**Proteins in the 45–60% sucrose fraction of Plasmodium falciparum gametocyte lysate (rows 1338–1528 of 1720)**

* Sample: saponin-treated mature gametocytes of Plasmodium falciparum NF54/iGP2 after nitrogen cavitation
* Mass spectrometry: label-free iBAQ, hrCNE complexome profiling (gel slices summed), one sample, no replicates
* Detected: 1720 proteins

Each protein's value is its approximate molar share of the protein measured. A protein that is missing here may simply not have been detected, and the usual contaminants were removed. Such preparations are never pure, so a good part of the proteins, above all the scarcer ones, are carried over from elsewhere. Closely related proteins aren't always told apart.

1338. PF3D7_1201500 – GPN-loop GTPase 1 [Q8I630] [8 ppm]
1339. PF3D7_0501400 – Interspersed repeat antigen [Q8I486] [7.9 ppm]
1340. PF3D7_1330800 – RNA-binding protein, putative [Q8IE18] [7.9 ppm]
1341. PF3D7_0629400 – Polyadenylate-binding protein 3, putative [C6KTC9] [7.8 ppm]
1342. PF3D7_1034000 – Sec1 family protein, putative [Q8IJ69] [7.8 ppm]
1343. PF3D7_1457600 – Uncharacterized protein [Q8IKQ4] [7.7 ppm]
1344. PF3D7_0524400 – Ribosome-interacting GTPase 1, putative [A0A5K1K870] [7.7 ppm]
1345. PF3D7_0526900 – Transmembrane emp24 domain-containing protein, putative [A0A5K1K8K6] [7.7 ppm]
1346. PF3D7_0915200 – Ribonuclease H2 subunit C, putative [Q8I300] [7.7 ppm]
1347. PF3D7_0829500 – Uncharacterized protein [C0H4Z1] [7.7 ppm]
1348. PF3D7_1021700 – Chorein N-terminal domain-containing protein [Q8IJI6] [7.7 ppm]
1349. PF3D7_0405900 – Apical sushi protein [Q8I1W9] [7.6 ppm]
1350. IscU – Iron-sulfur cluster assembly protein IscU [Q8IKT4] [7.6 ppm]
1351. PF3D7_0627800 – Acetyl-CoA synthetase, putative [C6KTB4] [7.6 ppm]
1352. PF3D7_1025300 – Aspartyl protease [Q8IJF2] [7.5 ppm]
1353. PF3D7_1429000 – Protein archease, putative [Q8ILH4] [7.5 ppm]
1354. PF3D7_1136200 – Uncharacterized protein [Q8II02] [7.4 ppm]
1355. PF3D7_1242900 – Mitochondrial import inner membrane translocase subunit TIM13, putative [Q8I500] [7.4 ppm]
1356. PF3D7_0918900 – Glutamate--cysteine ligase [Q8I2W4] [7.4 ppm]
1357. PF3D7_1334500 – MSP7-like protein [Q8IDY3] [7.4 ppm]
1358. PF3D7_0802900 – Uncharacterized protein [C0H4R2] [7.4 ppm]
1359. PF3D7_0810800 – Hydroxymethyldihydropterin pyrophosphokinase-dihydropteroate synthase [Q8IAU3] [7.3 ppm]
1360. PF11_0240 – Dynein heavy chain-like protein 2 [Q8IID4] [7.3 ppm]
1361. PF3D7_0409600 – Replication protein A1, large subunit [Q9U0J0] [7.3 ppm]
1362. PF3D7_1213400 – Kelch domain-containing protein, putative [Q8I5S1] [7.3 ppm]
1363. PF3D7_0716000 – RNA-binding protein, putative [Q8IBU0] [7.2 ppm]
1364. PF3D7_1336800 – Nuclear movement protein, putative [Q8IDW4] [7.2 ppm]
1365. PF3D7_0807600 – Uncharacterized protein [C0H4S8] [7.1 ppm]
1366. PF3D7_0323100 – Rab-GAP TBC domain-containing protein [O97299] [7.1 ppm]
1367. PF3D7_1433500 – DNA topoisomerase 2 [Q8ILC8] [7.1 ppm]
1368. PF3D7_0520400 – Single-stranded DNA-binding protein, putative [Q8I3Q6] [7.1 ppm]
1369. PF3D7_1139500.1 – AAA family ATPase, putative [Q8IHX1] [7.1 ppm]
1370. MAL13P1.336 – Uncharacterized protein MAL13P1.336 [Q8ID39] [7 ppm]
1371. PF3D7_0312300 – 26S proteasome regulatory subunit RPN12, putative [O77345] [7 ppm]
1372. PF3D7_0911100 – START domain-containing protein [Q8I341] [7 ppm]
1373. PF3D7_1022800 – 4-hydroxy-3-methylbut-2-en-1-yl diphosphate synthase (Ferredoxin), putative [Q8IJH7] [6.9 ppm]
1374. PF3D7_1472200 – Histone deacetylase, putative [A0A144A4T0] [6.9 ppm]
1375. PF3D7_0811900 – RNA-binding protein, putative [C0H4U1] [6.9 ppm]
1376. PF3D7_0906100 – Vacuolar protein sorting-associated protein 46, putative [Q8I388] [6.8 ppm]
1377. PF3D7_1218500 – Dynamin-like protein, putative [Q8I5M3] [6.8 ppm]
1378. PF3D7_1143200 – DnaJ protein, putative [Q8IHT4] [6.8 ppm]
1379. PF3D7_0922900 – 3-oxoacyl-[acyl-carrier-protein] reductase [Q8I2S7] [6.8 ppm]
1380. PF3D7_0731500 – Erythrocyte binding antigen-175 [Q8IBE8] [6.7 ppm]
1381. PF3D7_1023900 – Chromodomain-helicase-DNA-binding protein 1 homolog, putative [Q8IJG6] [6.7 ppm]
1382. PFF1365c – Putative E3 ubiquitin-protein ligase protein PFF1365c [C6KTB7] [6.6 ppm]
1383. PF14_0366 – DNA primase small subunit [Q7KQM1] [6.5 ppm]
1384. NMT – Glycylpeptide N-tetradecanoyltransferase [Q8ILW6] [6.5 ppm]
1385. PF3D7_0816000 – Ribosome assembly protein RRB1, putative [Q8IAZ7] [6.5 ppm]
1386. PF3D7_1113800 – Uncharacterized protein [Q8IIM4] [6.5 ppm]
1387. PF3D7_0932800 – Importin alpha re-exporter, putative [Q8I2I8] [6.4 ppm]
1388. PF3D7_0524600 – 50S ribosomal protein L12, apicoplast, putative [Q8I3L9] [6.3 ppm]
1389. PF3D7_1302600 – Deoxyhypusine hydroxylase [Q8I701] [6.2 ppm]
1390. PF3D7_1306200 – Alpha/beta hydrolase [Q8IEQ3] [6.2 ppm]
1391. PF3D7_0308300 – Uncharacterized protein [O77324] [6.2 ppm]
1392. PF3D7_0501200 – Parasite-infected erythrocyte surface protein [Q8I488] [6.2 ppm]
1393. PF3D7_1149400 – Uncharacterized protein [Q8IHM9] [6.2 ppm]
1394. PF3D7_1235200 – H(+)-exporting diphosphatase [Q8I570] [6.1 ppm]
1395. PF3D7_0713400 – GPCR-like receptor SR25 [Q8IBW3] [6.1 ppm]
1396. PF3D7_0909400 – Exoribonuclease, putative [Q8I358] [6.1 ppm]
1397. PF3D7_0112200 – Multidrug resistance-associated protein 1 [Q9U0N4] [6 ppm]
1398. tufA – Elongation factor Tu, apicoplast [Q25820] [6 ppm]
1399. PF3D7_1137400 – UVB-resistance protein UVR8 homologue [Q8IHZ1] [6 ppm]
1400. RPL37A – Large ribosomal subunit protein eL43 [O96184] [6 ppm]
1401. PFD1115c – Uncharacterized protein PFD1115c [Q8IFN0] [6 ppm]
1402. PF3D7_1240000 – 3-hydroxyisobutyryl-coenzyme A hydrolase, putative [Q8I523] [5.9 ppm]
1403. PF3D7_1464500 – Uncharacterized protein [Q8IKJ2] [5.9 ppm]
1404. PF3D7_0729000 – Signal recognition particle subunit SRP9 [C0H4Q0] [5.9 ppm]
1405. PF3D7_1110100 – C2 domain-containing protein [A0A143ZYA8] [5.9 ppm]
1406. PF3D7_1207500 – RNA-binding protein, putative [Q8I5X0] [5.9 ppm]
1407. PF3D7_1210300 – Proteasome assembly chaperone 4 [Q8I5U6] [5.8 ppm]
1408. PF3D7_0214900 – Rhoptry neck protein 6 [O96229] [5.8 ppm]
1409. PF3D7_1243600 – Translation initiation factor SUI1, putative [Q8I4Z4] [5.8 ppm]
1410. PF3D7_1472800 – HSP20-like chaperone, putative [Q8IKB0] [5.8 ppm]
1411. PF3D7_0727500 – mTERF domain-containing protein, putative [Q8IBI2] [5.7 ppm]
1412. PF3D7_0416500 – Repressor of RNA polymerase III transcription MAF1 [Q8I1S2] [5.7 ppm]
1413. PF3D7_0619700 – F-box domain-containing protein [C6KT37] [5.7 ppm]
1414. PF3D7_0525800 – Inner membrane complex protein 1g, putative [Q8I3K7] [5.6 ppm]
1415. PF3D7_1251200 – Coronin [Q8I4S2] [5.6 ppm]
1416. PF3D7_0507600 – Protein CAF40, putative [Q8I427] [5.6 ppm]
1417. PF3D7_1447700 – Phospholipid/glycerol acyltransferase domain-containing protein [Q8IKZ8] [5.6 ppm]
1418. PF3D7_0826100 – HECT-like E3 ubiquitin ligase, putative [Q8IB94] [5.6 ppm]
1419. PF3D7_1314100 – Uncharacterized protein [Q8IEH3] [5.6 ppm]
1420. PF3D7_0710200 – Uncharacterized protein [Q8IBY8] [5.5 ppm]
1421. PF3D7_1352000 – GTP-binding protein, putative [A0A5K1K8H4] [5.5 ppm]
1422. PF3D7_0629900 – Sec14-like cytosolic factor or phosphatidylinositol/phosphatidylcholine transfer protein, putative [C6KTD4] [5.4 ppm]
1423. PF3D7_0302900 – Exportin-1, putative [O77312] [5.4 ppm]
1424. PF3D7_0710100 – Uncharacterized protein [Q8IBY9] [5.4 ppm]
1425. PF3D7_1407700 – Uncharacterized protein [Q8IM17] [5.4 ppm]
1426. PF3D7_1239700 – ATP-dependent zinc metalloprotease FTSH 1 [Q8I526] [5.3 ppm]
1427. PF3D7_0527100 – Ubiquitin-conjugating enzyme E2 N, putative [Q8I3J4] [5.3 ppm]
1428. PF3D7_0903500 – Nucleoporin NUP138, putative [Q8I3B3] [5.2 ppm]
1429. PF3D7_1035900 – PUM-HD domain-containing protein [Q8IJ49] [5.2 ppm]
1430. PF3D7_1416600 – Uncharacterized protein [Q8ILS9] [5.1 ppm]
1431. PF3D7_1414500 – Atypical protein kinase, ABC-1 family, putative [A0A144A1E4] [5.1 ppm]
1432. PF3D7_0731300 – PRESAN domain-containing protein [Q8IBE9] [5.1 ppm]
1433. PF3D7_0719400 – Uncharacterized protein [Q8IBQ8] [5.1 ppm]
1434. PF3D7_1120400 – Alpha/beta hydrolase fold domain containing protein, putative [Q8IIG3] [5.1 ppm]
1435. PF3D7_0934700 – UBX domain-containing protein, putative [Q8I2H1] [5.1 ppm]
1436. PF3D7_1141700 – OTU domain-containing protein, putative [Q8IHU8] [5 ppm]
1437. PF3D7_1147700 – ATP synthase subunit delta, mitochondrial, putative [Q8IHP4] [5 ppm]
1438. PF3D7_1327300 – Uncharacterized protein [A0A5K1K8E0] [4.9 ppm]
1439. PF3D7_1402500 – Ribosomal protein S27a, putative [Q8IM64] [4.9 ppm]
1440. PF3D7_1321400 – Palmitoyltransferase [Q8IEA0] [4.9 ppm]
1441. PF3D7_0722200 – Rhoptry-associated leucine zipper-like protein 1 [Q8IBN1] [4.9 ppm]
1442. PF3D7_1312700 – Uncharacterized protein [Q8IEJ5] [4.9 ppm]
1443. PF3D7_0822800 – U5 small nuclear ribonucleoprotein 40 kDa protein, putative [C0H4X1] [4.9 ppm]
1444. PF3D7_0524300 – Uncharacterized protein [Q8I3M2] [4.9 ppm]
1445. PF3D7_0316900 – RING-type E3 ubiquitin transferase [O77387] [4.9 ppm]
1446. PF3D7_1321800 – Vesicle transport protein [Q8IE98] [4.9 ppm]
1447. PF3D7_0220800 – Cytoadherence linked asexual protein 2 [O96279] [4.9 ppm]
1448. PF3D7_0508800 – Single-stranded DNA-binding protein [Q8I415] [4.9 ppm]
1449. PF3D7_0725200 – Mago nashi protein homologue, putative [Q8IBJ9] [4.8 ppm]
1450. PF3D7_0903400 – ATP-dependent RNA helicase DDX60, putative [Q8I3B4] [4.8 ppm]
1451. PF3D7_1242000 – Sulfhydryl oxidase [Q8I509] [4.8 ppm]
1452. PF3D7_0804800 – Peptidyl-prolyl cis-trans isomerase [Q8I6S4] [4.8 ppm]
1453. PF3D7_1216700 – Perforin-like protein 2 [Q8I5P0] [4.8 ppm]
1454. PF3D7_1458300 – Uncharacterized protein [Q8IKP8] [4.8 ppm]
1455. PF3D7_1036900 – Uncharacterized protein [A0A143ZYL5] [4.8 ppm]
1456. PF3D7_1452800 – Uncharacterized protein [Q8IKU8] [4.7 ppm]
1457. PF3D7_1226100 – Haloacid dehalogenase-like hydrolase, putative [Q8I5F6] [4.7 ppm]
1458. PF3D7_1237000 – SUMO-activating enzyme subunit [Q8I553] [4.7 ppm]
1459. PF3D7_1366300 – Uncharacterized protein [A0A5K1K933] [4.6 ppm]
1460. PF3D7_1432800 – HP12 protein homolog, putative [Q8ILD4] [4.6 ppm]
1461. PF3D7_1371900 – Uncharacterized protein [C0H5M6] [4.5 ppm]
1462. PF3D7_0726500 – Ubiquitin carboxyl-terminal hydrolase, putative [Q8IBJ1] [4.5 ppm]
1463. PF3D7_0402000 – PRESAN domain-containing protein [Q8I206] [4.5 ppm]
1464. PF3D7_0726400 – Uncharacterized protein [C0H4P4] [4.5 ppm]
1465. PF3D7_1200700 – Acyl-CoA synthetase [Q8I638] [4.5 ppm]
1466. PF3D7_1243000 – Syntaxin, Qa-SNARE family [Q8I4Z9] [4.4 ppm]
1467. PF3D7_1419200 – Thioredoxin-like protein, putative [Q8ILQ8] [4.4 ppm]
1468. PF3D7_0719500 – LEM3/CDC50 family protein, putative [A0A143ZVJ8] [4.4 ppm]
1469. PF3D7_0207900 – Serine repeat antigen 2 [O96166] [4.4 ppm]
1470. PF3D7_1148700 – PRESAN domain-containing protein [Q8IHN7] [4.4 ppm]
1471. PF3D7_1007800 – Uncharacterized protein [Q8IJW5] [4.3 ppm]
1472. PF3D7_1435100 – Ribonuclease H2 subunit B, putative [Q8ILB3] [4.3 ppm]
1473. PF3D7_1458400 – Aminodeoxychorismate lyase [Q8IKP7] [4.3 ppm]
1474. PFC0810c – Uncharacterized protein PFC0810c [O77374] [4.3 ppm]
1475. PF3D7_1324800 – Dihydrofolate synthase/folylpolyglutamate synthase [Q8IE69] [4.3 ppm]
1476. PF3D7_0525400 – 7-helix-1 protein [Q8I3L1] [4.2 ppm]
1477. PF3D7_0112000 – TatD-like deoxyribonuclease [Q8I226] [4.2 ppm]
1478. PF3D7_1406200 – Transcription elongation factor SPT6, putative [Q8IM32] [4.2 ppm]
1479. PF3D7_0503100 – 4-diphosphocytidyl-2-C-methyl-D-erythritol kinase, putative [Q8I470] [4.2 ppm]
1480. PF3D7_0408600 – Sporozoite invasion-associated protein 1 [Q9U0K0] [4.1 ppm]
1481. PF3D7_1248600 – GPI transamidase component PIG-S [Q8I4U8] [4.1 ppm]
1482. PF3D7_1343300 – CDT1-like protein, putative [A0A5K1K996] [4.1 ppm]
1483. PF3D7_1469400 – Nucleoside transporter 3, putative [Q8IKE3] [4.1 ppm]
1484. PF3D7_0806200 – Dpy-19-like C-mannosyltransferase, putative [C0H4S1] [4.1 ppm]
1485. PF3D7_1476800 – Lysophospholipase, putative [Q8IK68] [4.1 ppm]
1486. PF3D7_1420400 – Glycine--tRNA ligase [Q8ILP6] [4.1 ppm]
1487. PF3D7_0822100 – Mediator of RNA polymerase II transcription subunit 7 [Q8IB55] [4 ppm]
1488. RH2a – Reticulocyte-binding protein homolog 2a [Q8IDX6] [4 ppm]
1489. PF3D7_0931400 – PUB domain-containing protein, putative [C0H579] [4 ppm]
1490. PF3D7_0321400 – Protein kinase, putative [C0H482] [3.9 ppm]
1491. PF3D7_0515300 – Phosphatidylinositol 3-kinase [Q8I3V5] [3.9 ppm]
1492. PF3D7_1219900 – Ribulose-phosphate 3-epimerase [Q8I5L3] [3.9 ppm]
1493. PF3D7_0505900 – Mediator of RNA polymerase II transcription subunit 11, putative [C0H4C7] [3.9 ppm]
1494. PF3D7_0411900 – DNA polymerase [Q9U0H1] [3.8 ppm]
1495. PF3D7_1238600 – Sphingomyelin phosphodiesterase [Q8I537] [3.8 ppm]
1496. PF3D7_1002700 – Uncharacterized protein [Q8IK09] [3.7 ppm]
1497. PF3D7_1244100 – N-alpha-acetyltransferase 15, NatA auxiliary subunit, putative [Q8I4Y9] [3.7 ppm]
1498. PF3D7_0108500 – ELM2 domain-containing protein [Q8I257] [3.7 ppm]
1499. PF3D7_1329300 – Chromatin assembly factor 1 subunit B, putative [Q8IE52] [3.7 ppm]
1500. PF3D7_1335900 – Thrombospondin-related anonymous protein [Q76NM2] [3.7 ppm]
1501. PF3D7_1337200 – 1-deoxy-D-xylulose-5-phosphate synthase [Q8IDW0] [3.6 ppm]
1502. PF3D7_1427500 – DNA mismatch repair protein MSH2, putative [Q8ILI9] [3.6 ppm]
1503. PF3D7_0704200 – tRNA m5C-methyltransferase, putative [Q8IC28] [3.6 ppm]
1504. PFS230P – Male gametocyte surface protein P230p [O96175] [3.6 ppm]
1505. PF3D7_1351800.1 – Glutaredoxin domain-containing protein [A0A143ZVD1] [3.6 ppm]
1506. CBP2 – CX3CL1-binding protein 2 [Q8IEJ0] [3.6 ppm]
1507. PF3D7_1006700 – Uncharacterized protein [Q8IJX4] [3.5 ppm]
1508. PF3D7_0209200 – Exosome complex component MTR3, putative [O96177] [3.5 ppm]
1509. PF3D7_1460000 – Biotin--protein ligase 2 [Q8IKN1] [3.4 ppm]
1510. PF3D7_1112400 – Nucleic acid binding protein, putative [Q8IIN9] [3.4 ppm]
1511. PF3D7_1016400 – Serine/threonine protein kinase, FIKK family [Q8IJN3] [3.4 ppm]
1512. PF3D7_1135100 – Protein phosphatase PPM8, putative [Q8II13] [3.4 ppm]
1513. PF3D7_1202600 – Ribosome quality control complex subunit 2 [A0A144A0J9] [3.4 ppm]
1514. PF3D7_0619200 – Uncharacterized protein [C6KT32] [3.4 ppm]
1515. PF3D7_0301300 – Epoxide hydrolase 1 [Q9Y013] [3.3 ppm]
1516. PF3D7_0627400 – Mitochondrial import inner membrane translocase subunit TIM22 [C6KTB0] [3.3 ppm]
1517. PF3D7_1214100 – GPI ethanolamine phosphate transferase 3, putative [Q8I5R4] [3.3 ppm]
1518. PF3D7_1033100 – S-adenosylmethionine decarboxylase/ornithine decarboxylase [Q8IJ77] [3.3 ppm]
1519. PF3D7_1126700 – Autophagy-related protein 23, putative [Q8II97] [3.3 ppm]
1520. PF3D7_1107400 – DNA repair protein RAD51 homolog [Q8IIS8] [3.3 ppm]
1521. PF3D7_1246300 – Clathrin adaptor domain-containing protein, putative [Q8I4W9] [3.2 ppm]
1522. PF10_0343 – S-antigen protein [Q03400] [3.2 ppm]
1523. PF3D7_1311200 – Alternative splicing regulator, putative [Q8IEK5] [3.1 ppm]
1524. PF3D7_1113900 – Mitogen-activated protein kinase [Q7KQK7] [3.1 ppm]
1525. PF3D7_0528000 – Proteasome maturation factor UMP1, putative [A0A5K1K941] [3.1 ppm]
1526. PF3D7_1113100 – Protein tyrosine phosphatase [Q8IIN1] [3.1 ppm]
1527. PF3D7_1476700 – Lysophospholipase, putative [Q8IK69] [3 ppm]
1528. PF3D7_0727100 – Uncharacterized protein [C0H4P6] [3 ppm]